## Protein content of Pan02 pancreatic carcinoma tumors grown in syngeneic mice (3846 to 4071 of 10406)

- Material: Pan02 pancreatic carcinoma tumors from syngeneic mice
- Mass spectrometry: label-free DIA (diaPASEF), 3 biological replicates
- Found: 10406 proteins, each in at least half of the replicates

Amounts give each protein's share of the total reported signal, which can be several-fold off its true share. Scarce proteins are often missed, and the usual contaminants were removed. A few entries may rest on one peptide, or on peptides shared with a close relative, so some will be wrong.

Mospd2 (Motile sperm domain-containing protein 2) [Q9CWP6]: 25 ppm; Nmt2 (Glycylpeptide N-tetradecanoyltransferase 2) [O70311]: 25 ppm; Ptpre (Receptor-type tyrosine-protein phosphatase epsilon) [P49446]: 25 ppm; Slc38a10 (Solute carrier family 38 member 10) [Q5I012]: 25 ppm; Nfyb (Nuclear transcription factor Y subunit beta) [P63139]: 25 ppm; Arhgap23 (Rho GTPase-activating protein 23) [Q69ZH9]: 25 ppm; Ube2o ((E3-independent) E2 ubiquitin-conjugating enzyme UBE2O) [Q6ZPJ3]: 25 ppm; Usp10 (Ubiquitin carboxyl-terminal hydrolase 10) [P52479]: 25 ppm; Capn5 (Calpain-5) [O08688]: 25 ppm; Serinc3 (Serine incorporator 3) [Q9QZI9]: 25 ppm; Fam234a (Protein FAM234A) [Q8C0Z1]: 25 ppm; Agt (Angiotensinogen) [P11859]: 25 ppm; Brcc3 (Lys-63-specific deubiquitinase BRCC36) [P46737]: 25 ppm; Zzef1 (Zinc finger ZZ-type and EF-hand domain-containing protein 1) [Q5SSH7]: 25 ppm; Uck1 (Uridine-cytidine kinase 1) [P52623]: 25 ppm; B4galt1 (Beta-1,4-galactosyltransferase 1) [P15535]: 25 ppm; Lig3 (DNA ligase 3) [P97386]: 25 ppm; Cfdp1 (Craniofacial development protein 1) [O88271]: 24 ppm; Cds2 (Phosphatidate cytidylyltransferase 2) [Q99L43]: 24 ppm; Wdr46 (WD repeat-containing protein 46) [Q9Z0H1]: 24 ppm; Lss (Lanosterol synthase) [Q8BLN5]: 24 ppm; Pkn2 (Serine/threonine-protein kinase N2) [Q8BWW9]: 24 ppm; Washc1 (WASH complex subunit 1) [Q8VDD8]: 24 ppm; Afdn (Afadin) [Q9QZQ1]: 24 ppm; Tmem168 (Transmembrane protein 168) [Q91VX9]: 24 ppm; Cd2ap (CD2-associated protein) [Q9JLQ0]: 24 ppm; Phax (Phosphorylated adapter RNA export protein) [Q9JJT9]: 24 ppm; Las1l (Ribosomal biogenesis protein LAS1L) [A2BE28]: 24 ppm; Syne3 (Nesprin-3) [Q4FZC9]: 24 ppm.
Rft1 (Man(5)GlcNAc(2)-PP-dolichol translocation protein RFT1) [Q8C3B8]: 24 ppm; Snf8 (Vacuolar-sorting protein SNF8) [Q9CZ28]: 24 ppm; Minpp1 (Multiple inositol polyphosphate phosphatase 1) [Q9Z2L6]: 24 ppm; Retreg3 (Reticulophagy regulator 3) [Q9CQV4]: 24 ppm; Vwa1 (von Willebrand factor A domain-containing protein 1) [Q8R2Z5]: 24 ppm; Eif2b4 (Translation initiation factor eIF2B subunit delta) [Q61749]: 24 ppm; Slc39a7 (Zinc transporter SLC39A7) [Q31125]: 24 ppm; Q8VE95 (UPF0598 protein C8orf82 homolog): 24 ppm; Wrnip1 (ATPase WRNIP1) [Q91XU0]: 24 ppm; Grsf1 (G-rich sequence factor 1) [Q8C5Q4]: 24 ppm; Pus1 (Pseudouridylate synthase 1 homolog) [Q9WU56]: 24 ppm; Naprt (Nicotinate phosphoribosyltransferase) [Q8CC86]: 24 ppm; Endog (Endonuclease G, mitochondrial) [O08600]: 24 ppm; Tsr1 (Pre-rRNA-processing protein TSR1 homolog) [Q5SWD9]: 24 ppm; Gprc5a (Retinoic acid-induced protein 3) [Q8BHL4]: 24 ppm; Tnfaip8l2 (Tumor necrosis factor alpha-induced protein 8-like protein 2) [Q9D8Y7]: 24 ppm; Glmn (Glomulin) [Q8BZM1]: 24 ppm; Timm22 (Mitochondrial import inner membrane translocase subunit Tim22) [Q9CQ85]: 24 ppm; Rfk (Riboflavin kinase) [Q8CFV9]: 24 ppm; Abitram (Protein Abitram) [Q80ZQ9]: 24 ppm; Hax1 (HCLS1-associated protein X-1) [O35387]: 24 ppm; Mrpl48 (Large ribosomal subunit protein mL48) [Q8JZS9]: 24 ppm; Ndrg2 (Protein NDRG2) [Q9QYG0]: 24 ppm; Mrpl16 (Large ribosomal subunit protein uL16m) [Q99N93]: 24 ppm; P3h4 (Endoplasmic reticulum protein SC65) [Q8K2B0]: 24 ppm; Mybpc2 (Myosin-binding protein C, fast-type) [Q5XKE0]: 24 ppm; Obsl1 (Obscurin-like protein 1) [D3YYU8]: 24 ppm; Erlec1 (Endoplasmic reticulum lectin 1) [Q8VEH8]: 24 ppm; Drap1 (Dr1-associated corepressor) [Q9D6N5]: 24 ppm.
Heatr5a (HEAT repeat-containing protein 5A) [Q5PRF0]: 24 ppm; Prrc1 (Protein PRRC1) [Q3UPH1]: 24 ppm; Ltbp3 (Latent-transforming growth factor beta-binding protein 3) [Q61810]: 24 ppm; Cep170 (Centrosomal protein of 170 kDa) [Q6A065]: 24 ppm; Nipbl (Nipped-B-like protein) [Q6KCD5]: 24 ppm; Mad1l1 (Mitotic spindle assembly checkpoint protein MAD1) [Q9WTX8]: 24 ppm; Phldb1 (Pleckstrin homology-like domain family B member 1) [Q6PDH0]: 24 ppm; Dus3l (tRNA-dihydrouridine(47) synthase [NAD(P)(+)]-like) [Q91XI1]: 24 ppm; Sec11c (Signal peptidase complex catalytic subunit SEC11C) [Q9D8V7]: 24 ppm; Pxdn (Peroxidasin homolog) [Q3UQ28]: 24 ppm; Pitpnc1 (Cytoplasmic phosphatidylinositol transfer protein 1) [Q8K4R4]: 24 ppm; Mtr (Methionine synthase) [A6H5Y3]: 24 ppm; Hpf1 (Histone PARylation factor 1) [Q8CFE2]: 24 ppm; Pcid2 (PCI domain-containing protein 2) [Q8BFV2]: 24 ppm; Clec2d (C-type lectin domain family 2 member D) [Q91V08]: 24 ppm; Kbtbd11 (Kelch repeat and BTB domain-containing protein 11) [Q8BNW9]: 24 ppm; Retreg2 (Reticulophagy regulator 2) [Q6NS82]: 24 ppm; Slc6a6 (Sodium- and chloride-dependent taurine transporter) [O35316]: 24 ppm; Trabd (TraB domain-containing protein) [Q99JY4]: 24 ppm; Sidt2 (SID1 transmembrane family member 2) [Q8CIF6]: 24 ppm; Tmem38a (Trimeric intracellular cation channel type A) [Q3TMP8]: 24 ppm; Rab24 (Ras-related protein Rab-24) [P35290]: 24 ppm; Thbs4 (Thrombospondin-4) [Q9Z1T2]: 24 ppm; Fam210a (Protein FAM210A) [Q8BGY7]: 24 ppm; Serpind1 (Heparin cofactor 2) [P49182]: 24 ppm; Igf1r (Insulin-like growth factor 1 receptor) [Q60751]: 24 ppm; Pfn2 (Profilin-2) [Q9JJV2]: 24 ppm; Lancl2 (LanC-like protein 2) [Q9JJK2]: 24 ppm; Pyhin1 (Pyrin and HIN domain-containing protein 1) [Q8BV49]: 24 ppm.
Rwdd1 (RWD domain-containing protein 1) [Q9CQK7]: 24 ppm; Cpped1 (Serine/threonine-protein phosphatase CPPED1) [Q8BFS6]: 24 ppm; Ca1 (Carbonic anhydrase 1) [P13634]: 24 ppm; Ube2f (NEDD8-conjugating enzyme UBE2F) [Q9CY34]: 24 ppm; Gatad2b (Transcriptional repressor p66-beta) [Q8VHR5]: 24 ppm; Tprg1l (Tumor protein p63-regulated gene 1-like protein) [Q9DBS2]: 24 ppm; Nt5dc3 (5'-nucleotidase domain-containing protein 3) [Q3UHB1]: 24 ppm; Cox7a1 (Cytochrome c oxidase subunit 7A1, mitochondrial) [P56392]: 24 ppm; Nop14 (Nucleolar protein 14) [Q8R3N1]: 24 ppm; Gripap1 (GRIP1-associated protein 1) [Q8VD04]: 24 ppm; Gcc1 (GRIP and coiled-coil domain-containing protein 1) [Q9D4H2]: 24 ppm; Lrrfip2 (Leucine-rich repeat flightless-interacting protein 2) [Q91WK0]: 24 ppm; Keap1 (Kelch-like ECH-associated protein 1) [Q9Z2X8]: 24 ppm; Wdr74 (WD repeat-containing protein 74) [Q8VCG3]: 24 ppm; Nle1 (Notchless protein homolog 1) [Q8VEJ4]: 24 ppm; Atp9b (Probable phospholipid-transporting ATPase IIB) [P98195]: 24 ppm; Cog3 (Conserved oligomeric Golgi complex subunit 3) [Q8CI04]: 24 ppm; Trappc6b (Trafficking protein particle complex subunit 6B) [Q9D289]: 24 ppm; Nudt2 (Bis(5'-nucleosyl)-tetraphosphatase [asymmetrical]) [P56380]: 24 ppm; P01723 (Ig lambda-1 chain V region): 24 ppm; Msr1 (Macrophage scavenger receptor types I and II) [P30204]: 23 ppm; Dhx36 (ATP-dependent DNA/RNA helicase DHX36) [Q8VHK9]: 23 ppm; Rab33b (Ras-related protein Rab-33B) [O35963]: 23 ppm; Ccs (Copper chaperone for superoxide dismutase) [Q9WU84]: 23 ppm; Nfam1 (NFAT activation molecule 1) [Q8R4V1]: 23 ppm; Tor1aip2 (Torsin-1A-interacting protein 2) [Q8BYU6]: 23 ppm; RO60 (RNA-binding protein Ro60) [O08848]: 23 ppm; Pwp2 (Periodic tryptophan protein 2 homolog) [Q8BU03]: 23 ppm; Plxna2 (Plexin-A2) [P70207]: 23 ppm.
Gbp5 (Guanylate-binding protein 5) [Q8CFB4]: 23 ppm; Cdkn2aip (CDKN2A-interacting protein) [Q8BI72]: 23 ppm; Usp24 (Ubiquitin carboxyl-terminal hydrolase 24) [B1AY13]: 23 ppm; Tomm5 (Mitochondrial import receptor subunit TOM5 homolog) [B1AXP6]: 23 ppm; Acbd5 (Acyl-CoA-binding domain-containing protein 5) [Q5XG73]: 23 ppm; Armc8 (Armadillo repeat-containing protein 8) [Q9DBR3]: 23 ppm; Glt8d1 (Glycosyltransferase 8 domain-containing protein 1) [Q6NSU3]: 23 ppm; Mrps17 (Small ribosomal subunit protein uS17m) [Q9CQE3]: 23 ppm; Hdac6 (Protein deacetylase HDAC6) [Q9Z2V5]: 23 ppm; Dph7 (Diphthine methyltransferase) [Q9CYU6]: 23 ppm; Serinc1 (Serine incorporator 1) [Q9QZI8]: 23 ppm; Pygl (Glycogen phosphorylase, liver form) [Q9ET01]: 23 ppm; Cnot9 (CCR4-NOT transcription complex subunit 9) [Q9JKY0]: 23 ppm; Cc2d1b (Coiled-coil and C2 domain-containing protein 1B) [Q8BRN9]: 23 ppm; Myo1d (Unconventional myosin-Id) [Q5SYD0]: 23 ppm; Dera (Deoxyribose-phosphate aldolase) [Q91YP3]: 23 ppm; Thbd (Thrombomodulin) [P15306]: 23 ppm; Exoc6b (Exocyst complex component 6B) [A6H5Z3]: 23 ppm; Dnaaf10 (Dynein axonemal assembly factor 10) [Q8BGF3]: 23 ppm; Klhl41 (Kelch-like protein 41) [A2AUC9]: 23 ppm; Stambpl1 (AMSH-like protease) [Q76N33]: 23 ppm; Loxl3 (Lysyl oxidase homolog 3) [Q9Z175]: 23 ppm; Gnpat (Dihydroxyacetone phosphate acyltransferase) [P98192]: 23 ppm; Ppp1r8 (Nuclear inhibitor of protein phosphatase 1) [Q8R3G1]: 23 ppm; Yars2 (Tyrosine--tRNA ligase, mitochondrial) [Q8BYL4]: 23 ppm; Isg20 (Interferon-stimulated gene 20 kDa protein) [Q9JL16]: 23 ppm; Cd5l (CD5 antigen-like) [Q9QWK4]: 23 ppm; Vps53 (Vacuolar protein sorting-associated protein 53 homolog) [Q8CCB4]: 23 ppm; Trmt10c (tRNA methyltransferase 10 homolog C) [Q3UFY8]: 23 ppm.
Extl3 (Exostosin-like 3) [Q9WVL6]: 23 ppm; Ube2g2 (Ubiquitin-conjugating enzyme E2 G2) [P60605]: 23 ppm; Hars2 (Histidine--tRNA ligase, mitochondrial) [Q99KK9]: 23 ppm; Specc1 (Cytospin-B) [Q5SXY1]: 23 ppm; Def6 (Differentially expressed in FDCP 6) [Q8C2K1]: 23 ppm; Cdc7 (Cell division cycle 7-related protein kinase) [Q9Z0H0]: 23 ppm; IntS13 (Integrator complex subunit 13) [Q8QZV7]: 23 ppm; Psenen (Gamma-secretase subunit PEN-2) [Q9CQR7]: 23 ppm; Apbb1ip (Amyloid beta A4 precursor protein-binding family B member 1-interacting protein) [Q8R5A3]: 23 ppm; Mtfr1l (Mitochondrial fission regulator 1-like) [Q9CWE0]: 23 ppm; Atp6v0a2 (V-type proton ATPase 116 kDa subunit a 2) [P15920]: 23 ppm; Rhbdd1 (Rhomboid-related protein 4) [Q8BHC7]: 23 ppm; Zdhhc13 (Palmitoyltransferase ZDHHC13) [Q9CWU2]: 23 ppm; Spryd7 (SPRY domain-containing protein 7) [Q3TFQ1]: 23 ppm; Uck2 (Uridine-cytidine kinase 2) [Q99PM9]: 23 ppm; Btrc (F-box/WD repeat-containing protein 1A) [Q3ULA2]: 23 ppm; Plxna4 (Plexin-A4) [Q80UG2]: 23 ppm; Rbm42 (RNA-binding protein 42) [Q91V81]: 23 ppm; Orm2 (Alpha-1-acid glycoprotein 2) [P07361]: 23 ppm; Flad1 (FAD synthase) [Q8R123]: 23 ppm; Rnf14 (E3 ubiquitin-protein ligase RNF14) [Q9JI90]: 23 ppm; Itprip (Inositol 1,4,5-trisphosphate receptor-interacting protein) [Q3TNL8]: 23 ppm; Gapdhs (Glyceraldehyde-3-phosphate dehydrogenase, testis-specific) [Q64467]: 23 ppm; Atp7a (Copper-transporting ATPase 1) [Q64430]: 23 ppm; Il33 (Interleukin-33) [Q8BVZ5]: 23 ppm; Zc3h15 (Zinc finger CCCH domain-containing protein 15) [Q3TIV5]: 23 ppm; Dnajc1 (DnaJ homolog subfamily C member 1) [Q61712]: 23 ppm; Git2 (ARF GTPase-activating protein GIT2) [Q9JLQ2]: 23 ppm; Stk38 (Serine/threonine-protein kinase 38) [Q91VJ4]: 23 ppm.
Smg7 (Nonsense-mediated mRNA decay factor SMG7) [Q5RJH6]: 23 ppm; Tut7 (Terminal uridylyltransferase 7) [Q5BLK4]: 23 ppm; Laptm4a (Lysosomal-associated transmembrane protein 4A) [Q60961]: 23 ppm; Mtnd5 (NADH-ubiquinone oxidoreductase chain 5) [P03921]: 23 ppm; Samd9l (Sterile alpha motif domain-containing protein 9-like) [Q69Z37]: 23 ppm; Pdzd8 (PDZ domain-containing protein 8) [B9EJ80]: 23 ppm; Tnni1 (Troponin I, slow skeletal muscle) [Q9WUZ5]: 23 ppm; Gcsh (Glycine cleavage system H protein, mitochondrial) [Q91WK5]: 23 ppm; Adamts16 (A disintegrin and metalloproteinase with thrombospondin motifs 16) [Q69Z28]: 23 ppm; Bcl7c (B-cell CLL/lymphoma 7 protein family member C) [O08664]: 23 ppm; Eri3 (ERI1 exoribonuclease 3) [Q8C460]: 23 ppm; Dnajc9 (DnaJ homolog subfamily C member 9) [Q91WN1]: 23 ppm; Maea (E3 ubiquitin-protein transferase MAEA) [Q4VC33]: 23 ppm; Plpp1 (Phospholipid phosphatase 1) [Q61469]: 23 ppm; Osbpl5 (Oxysterol-binding protein-related protein 5) [Q9ER64]: 23 ppm; Apoc1 (Apolipoprotein C-I) [P34928]: 23 ppm; Myd88 (Myeloid differentiation primary response protein MyD88) [P22366]: 22 ppm; Spryd4 (SPRY domain-containing protein 4) [Q91WK1]: 22 ppm; Synj1 (Synaptojanin-1) [Q8CHC4]: 22 ppm; Atl2 (Atlastin-2) [Q6PA06]: 22 ppm; Vsnl1/Hpcal4 (Visinin-like protein 1) [P62761]: 22 ppm; Mfap2 (Microfibrillar-associated protein 2) [P55002]: 22 ppm; Mzt1 (Mitotic-spindle organizing protein 1) [Q8BUR9]: 22 ppm; Pgs1 (CDP-diacylglycerol--glycerol-3-phosphate 3-phosphatidyltransferase, mitochondrial) [Q8BHF7]: 22 ppm; Stk10 (Serine/threonine-protein kinase 10) [O55098]: 22 ppm; Sarg (Specifically androgen-regulated gene protein) [Q8BI29]: 22 ppm; Pik3c3 (Phosphatidylinositol 3-kinase catalytic subunit type 3) [Q6PF93]: 22 ppm; Syngr1 (Synaptogyrin-1) [O55100]: 22 ppm; Phyhd1 (Phytanoyl-CoA dioxygenase domain-containing protein 1) [Q9DB26]: 22 ppm.
Csnk1g3 (Casein kinase I isoform gamma-3) [Q8C4X2]: 22 ppm; Suox (Sulfite oxidase, mitochondrial) [Q8R086]: 22 ppm; Atp11a (Phospholipid-transporting ATPase IH) [P98197]: 22 ppm; Rassf2 (Ras association domain-containing protein 2) [Q8BMS9]: 22 ppm; Gpr107 (Protein GPR107) [Q8BUV8]: 22 ppm; Rbm34 (RNA-binding protein 34) [Q8C5L7]: 22 ppm; Rabep1 (Rab GTPase-binding effector protein 1) [O35551]: 22 ppm; P01756 (Ig heavy chain V region MOPC 104E): 22 ppm; Rpp30 (Ribonuclease P protein subunit p30) [O88796]: 22 ppm; Clca3a1 (Calcium-activated chloride channel regulator 3A-1) [Q9QX15]: 22 ppm; Ttc39b (Tetratricopeptide repeat protein 39B) [Q8BYY4]: 22 ppm; Nat2 (Arylamine N-acetyltransferase 2) [P50295]: 22 ppm; Ift22 (Intraflagellar transport protein 22 homolog) [Q9DAI2]: 22 ppm; Pik3r1 (Phosphatidylinositol 3-kinase regulatory subunit alpha) [P26450]: 22 ppm; Med17 (Mediator of RNA polymerase II transcription subunit 17) [Q8VCD5]: 22 ppm; Ptrhd1 (Putative peptidyl-tRNA hydrolase PTRHD1) [D3Z4S3]: 22 ppm; Trip13 (Pachytene checkpoint protein 2 homolog) [Q3UA06]: 22 ppm; Dpcd (Protein DPCD) [Q8BPA8]: 22 ppm; Ddx54 (ATP-dependent RNA helicase DDX54) [Q8K4L0]: 22 ppm; Tmprss6 (Transmembrane protease serine 6) [Q9DBI0]: 22 ppm; Micu2 (Calcium uptake protein 2, mitochondrial) [Q8CD10]: 22 ppm; Rabgap1 (Rab GTPase-activating protein 1) [A2AWA9]: 22 ppm; Emilin2 (EMILIN-2) [Q8K482]: 22 ppm.